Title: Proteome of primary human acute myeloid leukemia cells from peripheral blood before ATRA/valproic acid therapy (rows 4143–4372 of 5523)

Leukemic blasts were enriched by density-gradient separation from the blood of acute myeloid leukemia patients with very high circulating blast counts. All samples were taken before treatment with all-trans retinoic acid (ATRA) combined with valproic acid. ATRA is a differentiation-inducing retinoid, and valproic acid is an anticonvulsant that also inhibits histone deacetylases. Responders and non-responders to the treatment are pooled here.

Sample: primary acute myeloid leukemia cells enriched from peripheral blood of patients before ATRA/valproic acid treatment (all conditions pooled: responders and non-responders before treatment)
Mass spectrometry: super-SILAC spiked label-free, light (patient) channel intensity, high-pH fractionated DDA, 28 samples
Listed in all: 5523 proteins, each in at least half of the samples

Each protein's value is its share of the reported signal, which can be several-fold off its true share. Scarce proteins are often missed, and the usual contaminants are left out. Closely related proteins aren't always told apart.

RNA N(6)-adenosine-methyltransferase METTL16 (METTL16) [Q86W50]: 4.7 ppm; Secretory carrier-associated membrane protein 4 (SCAMP4) [Q969E2]: 4.7 ppm; MICAL-like protein 1 (MICALL1) [Q8N3F8]: 4.7 ppm; ER membrane protein complex subunit 8 (EMC8) [O43402]: 4.7 ppm; Ubiquinol-cytochrome c reductase complex assembly factor 4 (UQCC4) [Q4G0I0]: 4.7 ppm; SLAM family member 5 (CD84) [Q9UIB8]: 4.7 ppm; Large ribosomal subunit protein bL34m (MRPL34) [Q9BQ48]: 4.7 ppm; Acireductone dioxygenase (ADI1) [Q9BV57]: 4.7 ppm; DNA polymerase subunit gamma-1 (POLG) [P54098]: 4.7 ppm; General transcription factor IIH subunit 1 (GTF2H1) [P32780]: 4.7 ppm; Transcription initiation factor TFIID subunit 4 (TAF4) [O00268]: 4.7 ppm; ERI1 exoribonuclease 3 (ERI3) [O43414]: 4.6 ppm; Exocyst complex component 8 (EXOC8) [Q8IYI6]: 4.6 ppm; ER membrane protein complex subunit 10 (EMC10) [Q5UCC4]: 4.6 ppm; Small COPII coat GTPase SAR1B (SAR1B) [Q9Y6B6]: 4.6 ppm; Soluble calcium-activated nucleotidase 1 (CANT1) [Q8WVQ1]: 4.6 ppm; Ubiquinol-cytochrome-c reductase complex assembly factor 3 (UQCC3) [Q6UW78]: 4.6 ppm; Peroxiredoxin-like 2A (PRXL2A) [Q9BRX8]: 4.6 ppm; Leukocyte surface antigen CD53 (CD53) [P19397]: 4.6 ppm; Ubiquitin-conjugating enzyme E2 J1 (UBE2J1) [Q9Y385]: 4.6 ppm.
Actin-related protein 5 (ACTR5) [Q9H9F9]: 4.6 ppm; Atypical kinase COQ8B, mitochondrial (COQ8B) [Q96D53]: 4.6 ppm; Kinesin-like protein KIF14 (KIF14) [Q15058]: 4.6 ppm; Mitochondrial import receptor subunit TOM20 homolog (TOMM20) [Q15388]: 4.6 ppm; GTPase KRas (KRAS) [P01116]: 4.6 ppm; Protein MTSS 2 (MTSS2) [Q765P7]: 4.6 ppm; Nucleolar MIF4G domain-containing protein 1 (NOM1) [Q5C9Z4]: 4.5 ppm; Jupiter microtubule associated homolog 2 (JPT2) [Q9H910]: 4.5 ppm; CXXC-type zinc finger protein 1 (CXXC1) [Q9P0U4]: 4.5 ppm; Protein kinase C epsilon type (PRKCE) [Q02156]: 4.5 ppm; Glucocorticoid modulatory element-binding protein 2 (GMEB2) [Q9UKD1]: 4.5 ppm; Maltase-glucoamylase (MGAM) [O43451]: 4.5 ppm; Myotubularin-related protein 10 (MTMR10) [Q9NXD2]: 4.5 ppm; Origin recognition complex subunit 2 (ORC2) [Q13416]: 4.5 ppm; Bridge-like lipid transfer protein family member 1 (BLTP1) [Q2LD37]: 4.5 ppm; PHD finger protein 23 (PHF23) [Q9BUL5]: 4.5 ppm; Intersectin-2 (ITSN2) [Q9NZM3]: 4.5 ppm; Ethanolamine-phosphate cytidylyltransferase (PCYT2) [Q99447]: 4.5 ppm; Immunoglobulin lambda-1 light chain (IGLL5/IGLC1) [P0DOX8]: 4.5 ppm; Mammalian ependymin-related protein 1 (EPDR1) [Q9UM22]: 4.5 ppm.
Collagen alpha-1(II) chain (COL2A1) [P02458]: 4.5 ppm; Ganglioside-induced differentiation-associated protein 1 (GDAP1) [Q8TB36]: 4.5 ppm; Myocyte-specific enhancer factor 2D (MEF2D) [Q14814]: 4.4 ppm; Protein LSM14 homolog B (LSM14B) [Q9BX40]: 4.4 ppm; Probable aminopeptidase NPEPL1 (NPEPL1) [Q8NDH3]: 4.4 ppm; F-box only protein 22 (FBXO22) [Q8NEZ5]: 4.4 ppm; KxDL motif-containing protein 1 (KXD1) [Q9BQD3]: 4.4 ppm; Deoxyribonuclease TATDN1 (TATDN1) [Q6P1N9]: 4.4 ppm; Breakpoint cluster region protein (BCR) [P11274]: 4.4 ppm; Non-structural maintenance of chromosomes element 1 homolog (NSMCE1) [Q8WV22]: 4.4 ppm; Guanine nucleotide exchange factor MSS4 (RABIF) [P47224]: 4.4 ppm; N-terminal Xaa-Pro-Lys N-methyltransferase 1 (NTMT1) [Q9BV86]: 4.4 ppm; Dehydrogenase/reductase SDR family member 9 (DHRS9) [Q9BPW9]: 4.4 ppm; Tyrosyl-DNA phosphodiesterase 1 (TDP1) [Q9NUW8]: 4.4 ppm; Serine/threonine-protein kinase MARK2 (MARK2) [Q7KZI7]: 4.4 ppm; DNA-directed RNA polymerase III subunit RPC5 (POLR3E) [Q9NVU0]: 4.4 ppm; Arylsulfatase D (ARSD) [P51689]: 4.4 ppm; Phenylalanine--tRNA ligase, mitochondrial (FARS2) [O95363]: 4.4 ppm; Bax inhibitor 1 (TMBIM6) [P55061]: 4.4 ppm; FAD-linked sulfhydryl oxidase ALR (GFER) [P55789]: 4.4 ppm.
Carboxypeptidase M (CPM) [P14384]: 4.4 ppm; Mannosyl-oligosaccharide 1,2-alpha-mannosidase IA (MAN1A1) [P33908]: 4.4 ppm; Phospholysine phosphohistidine inorganic pyrophosphate phosphatase (LHPP) [Q9H008]: 4.4 ppm; Sepiapterin reductase (SPR) [P35270]: 4.4 ppm; BRISC complex subunit Abraxas 2 (ABRAXAS2) [Q15018]: 4.4 ppm; Methylmalonyl-CoA epimerase, mitochondrial (MCEE) [Q96PE7]: 4.3 ppm; YEATS domain-containing protein 4 (YEATS4) [O95619]: 4.3 ppm; Phosphatidylinositol-3,5-bisphosphate 3-phosphatase MTMR14 (MTMR14) [Q8NCE2]: 4.3 ppm; CREB-binding protein (CREBBP) [Q92793]: 4.3 ppm; Galectin-8 (LGALS8) [O00214]: 4.3 ppm; Carbonic anhydrase 5B, mitochondrial (CA5B) [Q9Y2D0]: 4.3 ppm; DNA repair protein complementing XP-A cells (XPA) [P23025]: 4.3 ppm; 1-acyl-sn-glycerol-3-phosphate acyltransferase gamma (AGPAT3) [Q9NRZ7]: 4.3 ppm; Exocyst complex component 6 (EXOC6) [Q8TAG9]: 4.3 ppm; Zinc finger protein 185 (ZNF185) [O15231]: 4.3 ppm; Bis(5'-nucleosyl)-tetraphosphatase [asymmetrical] (NUDT2) [P50583]: 4.3 ppm; Small ribosomal subunit protein uS15m (MRPS15) [P82914]: 4.3 ppm; Chloride channel CLIC-like protein 1 (CLCC1) [Q96S66]: 4.3 ppm; HCLS1-binding protein 3 (HS1BP3) [Q53T59]: 4.3 ppm; Fatty acyl-CoA reductase 1 (FAR1) [Q8WVX9]: 4.3 ppm.
Probable helicase senataxin (SETX) [Q7Z333]: 4.3 ppm; AT-rich interactive domain-containing protein 4A (ARID4A) [P29374]: 4.3 ppm; 3-keto-steroid reductase/17-beta-hydroxysteroid dehydrogenase 7 (HSD17B7) [P56937]: 4.2 ppm; COMM domain-containing protein 6 (COMMD6) [Q7Z4G1]: 4.2 ppm; Zinc finger MIZ domain-containing protein 1 (ZMIZ1) [Q9ULJ6]: 4.2 ppm; Unconventional prefoldin RPB5 interactor 1 (URI1) [O94763]: 4.2 ppm; Intermembrane lipid transfer protein VPS13A (VPS13A) [Q96RL7]: 4.2 ppm; Heat shock factor protein 1 (HSF1) [Q00613]: 4.2 ppm; VIP36-like protein (LMAN2L) [Q9H0V9]: 4.2 ppm; Centrosome-associated protein CEP250 (CEP250) [Q9BV73]: 4.2 ppm; Nischarin (NISCH) [Q9Y2I1]: 4.2 ppm; Regulator of MON1-CCZ1 complex (RMC1) [Q96DM3]: 4.2 ppm; MAP kinase-activating death domain protein (MADD) [Q8WXG6]: 4.2 ppm; UMP-CMP kinase 2, mitochondrial (CMPK2) [Q5EBM0]: 4.2 ppm; Zinc transporter SLC39A7 (SLC39A7) [Q92504]: 4.2 ppm; Transmembrane 7 superfamily member 3 (TM7SF3) [Q9NS93]: 4.2 ppm; Huntingtin-interacting protein K (HYPK) [Q9NX55]: 4.2 ppm; Developmentally-regulated GTP-binding protein 2 (DRG2) [P55039]: 4.2 ppm; Mitotic spindle assembly checkpoint protein MAD2A (MAD2L1) [Q13257]: 4.2 ppm; Sin3 histone deacetylase corepressor complex component SDS3 (SUDS3) [Q9H7L9]: 4.2 ppm.
Ras-related protein Rab-33B (RAB33B) [Q9H082]: 4.2 ppm; Signal peptidase complex catalytic subunit SEC11C (SEC11C) [Q9BY50]: 4.2 ppm; Zinc finger CCHC domain-containing protein 17 (ZCCHC17) [Q9NP64]: 4.2 ppm; Serine hydrolase BPHL (BPHL) [Q86WA6]: 4.2 ppm; DNA-directed RNA polymerase III subunit RPC3 (POLR3C) [Q9BUI4]: 4.2 ppm; Myristoylated alanine-rich C-kinase substrate (MARCKS) [P29966]: 4.2 ppm; Glutathione S-transferase Mu 3 (GSTM3) [P21266]: 4.2 ppm; NAD-dependent protein deacylase sirtuin-5, mitochondrial (SIRT5) [Q9NXA8]: 4.1 ppm; Liprin-alpha-1 (PPFIA1) [Q13136]: 4.1 ppm; Transforming growth factor-beta-induced protein ig-h3 (TGFBI) [Q15582]: 4.1 ppm; DmX-like protein 2 (DMXL2) [Q8TDJ6]: 4.1 ppm; Very-long-chain (3R)-3-hydroxyacyl-CoA dehydratase 2 (HACD2) [Q6Y1H2]: 4.1 ppm; Gem-associated protein 7 (GEMIN7) [Q9H840]: 4.1 ppm; Glutamyl-tRNA(Gln) amidotransferase subunit B, mitochondrial (GATB) [O75879]: 4.1 ppm; Betaine--homocysteine S-methyltransferase 1 (BHMT) [Q93088]: 4.1 ppm; DnaJ homolog subfamily B member 12 (DNAJB12) [Q9NXW2]: 4.1 ppm; Interferon regulatory factor 2 (IRF2) [P14316]: 4.1 ppm; DNA-directed RNA polymerase III subunit RPC4 (POLR3D) [P05423]: 4.1 ppm; Baculoviral IAP repeat-containing protein 1 (NAIP) [Q13075]: 4.1 ppm; DNA polymerase epsilon catalytic subunit A (POLE) [Q07864]: 4.1 ppm.
SAGA-associated factor 29 (SGF29) [Q96ES7]: 4.1 ppm; Syntaxin-10 (STX10) [O60499]: 4.1 ppm; Adenosine 5'-monophosphoramidase HINT3 (HINT3) [Q9NQE9]: 4.1 ppm; Protein Hikeshi (HIKESHI) [Q53FT3]: 4.1 ppm; Protein FAM32A (FAM32A) [Q9Y421]: 4.1 ppm; Vesicle-trafficking protein SEC22a (SEC22A) [Q96IW7]: 4.1 ppm; Band 4.1-like protein 3 (EPB41L3) [Q9Y2J2]: 4.1 ppm; Ribonuclease P protein subunit p38 (RPP38) [P78345]: 4.1 ppm; Galactose-1-phosphate uridylyltransferase (GALT) [P07902]: 4.1 ppm; Lysine-specific demethylase PHF2 (PHF2) [O75151]: 4 ppm; Granzyme A (GZMA) [P12544]: 4 ppm; Protein GOLM2 (GOLM2) [Q6P4E1]: 4 ppm; DNA primase large subunit (PRIM2) [P49643]: 4 ppm; Metallothionein-1X (MT1X/MT1G/MT2A/…) [P80297]: 4 ppm; E3 ubiquitin-protein ligase HECTD1 (HECTD1) [Q9ULT8]: 4 ppm; 45 kDa calcium-binding protein (SDF4) [Q9BRK5]: 4 ppm; Proline-rich protein PRCC (PRCC) [Q92733]: 4 ppm; Male-specific lethal 1 homolog (MSL1) [Q68DK7]: 4 ppm; Trafficking protein particle complex subunit 13 (TRAPPC13) [A5PLN9]: 4 ppm; Pyrroline-5-carboxylate reductase 3 (PYCR3) [Q53H96]: 4 ppm.
Prostaglandin reductase 3 (PTGR3) [Q8N4Q0]: 4 ppm; N-alpha-acetyltransferase 25, NatB auxiliary subunit (NAA25) [Q14CX7]: 4 ppm; Cyclin-L1 (CCNL1) [Q9UK58]: 4 ppm; Trafficking protein particle complex subunit 1 (TRAPPC1) [Q9Y5R8]: 4 ppm; Equilibrative nucleobase transporter 1 (SLC43A3) [Q8NBI5]: 4 ppm; Nonsense-mediated mRNA decay factor SMG8 (SMG8) [Q8ND04]: 4 ppm; C-myc promoter-binding protein (DENND4A) [Q7Z401]: 4 ppm; Golgin subfamily A member 7 (GOLGA7) [Q7Z5G4]: 4 ppm; Polyadenylate-binding protein-interacting protein 2 (PAIP2) [Q9BPZ3]: 4 ppm; Coiled-coil domain-containing protein 137 (CCDC137) [Q6PK04]: 4 ppm; Short coiled-coil protein (SCOC) [Q9UIL1]: 4 ppm; Very large A-kinase anchor protein (CRYBG3) [Q68DQ2]: 4 ppm; Phosphoserine phosphatase (PSPH) [P78330]: 4 ppm; Metalloendopeptidase OMA1, mitochondrial (OMA1) [Q96E52]: 4 ppm; Aftiphilin (AFTPH) [Q6ULP2]: 4 ppm; Mediator of RNA polymerase II transcription subunit 31 (MED31) [Q9Y3C7]: 4 ppm; FAST kinase domain-containing protein 2, mitochondrial (FASTKD2) [Q9NYY8]: 4 ppm; Trafficking protein particle complex subunit 6B (TRAPPC6B) [Q86SZ2]: 4 ppm; Centrosomal protein of 170 kDa (CEP170) [Q5SW79]: 3.9 ppm; Heat shock 70 kDa protein 4L (HSPA4L) [O95757]: 3.9 ppm.
SIN3-HDAC complex-associated factor (SINHCAF) [Q9NP50]: 3.9 ppm; UDP-N-acetylglucosamine--dolichyl-phosphate N-acetylglucosaminephosphotransferase (DPAGT1) [Q9H3H5]: 3.9 ppm; TATA element modulatory factor (TMF1) [P82094]: 3.9 ppm; Ribosome production factor 1 (RPF1) [Q9H9Y2]: 3.9 ppm; Glycogen synthase kinase-3 beta (GSK3B) [P49841]: 3.9 ppm; Coiled-coil and C2 domain-containing protein 1A (CC2D1A) [Q6P1N0]: 3.9 ppm; Serine/threonine-protein kinase PAK 1 (PAK1) [Q13153]: 3.9 ppm; Decreased expression in renal and prostate cancer protein (DERPC) [P0CG12]: 3.9 ppm; BAG family molecular chaperone regulator 4 (BAG4) [O95429]: 3.9 ppm; Linker for activation of T-cells family member 2 (LAT2) [Q9GZY6]: 3.9 ppm; Peptide deformylase, mitochondrial (PDF) [Q9HBH1]: 3.9 ppm; ESF1 homolog (ESF1) [Q9H501]: 3.9 ppm; Vacuolar ATPase assembly integral membrane protein VMA21 (VMA21) [Q3ZAQ7]: 3.9 ppm; Zinc finger protein 830 (ZNF830) [Q96NB3]: 3.9 ppm; Myotubularin-related protein 5 (SBF1) [O95248]: 3.9 ppm; Protein FAM193A (FAM193A) [P78312]: 3.9 ppm; GA-binding protein subunit beta-2 (GABPB2) [Q8TAK5]: 3.9 ppm; Deoxycytidylate deaminase (DCTD) [P32321]: 3.9 ppm; Dedicator of cytokinesis protein 1 (DOCK1) [Q14185]: 3.9 ppm; Small ribosomal subunit protein uS10m (MRPS10) [P82664]: 3.9 ppm.
5'-nucleotidase domain-containing protein 1 (NT5DC1) [Q5TFE4]: 3.9 ppm; YTH domain-containing family protein 3 (YTHDF3) [Q7Z739]: 3.9 ppm; tRNA-splicing endonuclease subunit Sen34 (TSEN34) [Q9BSV6]: 3.9 ppm; High affinity immunoglobulin gamma Fc receptor I (FCGR1A/FCGR1BP) [P12314]: 3.9 ppm; All-trans-retinol 13,14-reductase (RETSAT) [Q6NUM9]: 3.9 ppm; Granzyme M (GZMM) [P51124]: 3.9 ppm; Metalloproteinase inhibitor 2 (TIMP2) [P16035]: 3.9 ppm; Glucocorticoid modulatory element-binding protein 1 (GMEB1) [Q9Y692]: 3.9 ppm; Protein YIPF4 (YIPF4) [Q9BSR8]: 3.8 ppm; NAD-dependent protein deacetylase sirtuin-2 (SIRT2) [Q8IXJ6]: 3.8 ppm; 5-taurinomethyluridine-[tRNA] synthase subunit GTPB3, mitochondrial (GTPBP3) [Q969Y2]: 3.8 ppm; RAC-alpha serine/threonine-protein kinase (AKT1) [P31749]: 3.8 ppm; 5-cytosine rRNA methyltransferase NSUN4 (NSUN4) [Q96CB9]: 3.8 ppm; UDP-N-acetylhexosamine pyrophosphorylase (UAP1) [Q16222]: 3.8 ppm; Histone PARylation factor 1 (HPF1) [Q9NWY4]: 3.8 ppm; DNA-directed RNA polymerase III subunit RPC2 (POLR3B) [Q9NW08]: 3.8 ppm; Biogenesis of lysosome-related organelles complex 1 subunit 6 (BLOC1S6) [Q9UL45]: 3.8 ppm; Transcription regulator protein BACH1 (BACH1) [O14867]: 3.8 ppm; SH2/SH3 adapter protein NCK1 (NCK1) [P16333]: 3.8 ppm; E3 ubiquitin-protein ligase TRIM38 (TRIM38) [O00635]: 3.8 ppm.
Vacuolar protein sorting-associated protein 53 homolog (VPS53) [Q5VIR6]: 3.8 ppm; Zinc finger CCCH-type antiviral protein 1-like (ZC3HAV1L) [Q96H79]: 3.8 ppm; Peroxisomal biogenesis factor 19 (PEX19) [P40855]: 3.8 ppm; Pterin-4-alpha-carbinolamine dehydratase (PCBD1) [P61457]: 3.8 ppm; Methenyltetrahydrofolate synthase domain-containing protein (MTHFSD) [Q2M296]: 3.8 ppm; EH domain-containing protein 3 (EHD3) [Q9NZN3]: 3.8 ppm; Apolipoprotein C-II (APOC2) [P02655]: 3.8 ppm; Dual specificity tyrosine-phosphorylation-regulated kinase 1A (DYRK1A) [Q13627]: 3.7 ppm; N(6)-adenosine-methyltransferase catalytic subunit METTL3 (METTL3) [Q86U44]: 3.7 ppm; Guanylate-binding protein 1 (GBP1) [P32455]: 3.7 ppm; Guanine nucleotide-binding protein subunit alpha-15 (GNA15) [P30679]: 3.7 ppm; FAST kinase domain-containing protein 5, mitochondrial (FASTKD5) [Q7L8L6]: 3.7 ppm; Queuosine 5'-phosphate N-glycosylase/hydrolase (QNG1) [Q5T6V5]: 3.7 ppm; ER lumen protein-retaining receptor 1 (KDELR1) [P24390]: 3.7 ppm; DNA polymerase alpha catalytic subunit (POLA1) [P09884]: 3.7 ppm; Zinc finger matrin-type protein 2 (ZMAT2) [Q96NC0]: 3.7 ppm; Bifunctional arginine demethylase and lysyl-hydroxylase JMJD6 (JMJD6) [Q6NYC1]: 3.7 ppm; Golgin subfamily A member 4 (GOLGA4) [Q13439]: 3.7 ppm; Tapasin-related protein (TAPBPL) [Q9BX59]: 3.7 ppm; Golgi-associated PDZ and coiled-coil motif-containing protein (GOPC) [Q9HD26]: 3.7 ppm.
Arginine/serine-rich protein PNISR (PNISR) [Q8TF01]: 3.7 ppm; TELO2-interacting protein 1 homolog (TTI1) [O43156]: 3.7 ppm; 18S rRNA (guanine-N(7))-methyltransferase (BUD23) [O43709]: 3.7 ppm; Exportin-6 (XPO6) [Q96QU8]: 3.6 ppm; E3 ubiquitin-protein ligase Jade-2 (JADE2) [Q9NQC1]: 3.6 ppm; Probable ATP-dependent RNA helicase DDX60 (DDX60) [Q8IY21]: 3.6 ppm; Protein FAM234A (FAM234A) [Q9H0X4]: 3.6 ppm; U8 snoRNA-decapping enzyme (NUDT16) [Q96DE0]: 3.6 ppm; Small ribosomal subunit protein mS25 (MRPS25) [P82663]: 3.6 ppm; Galactose mutarotase (GALM) [Q96C23]: 3.6 ppm.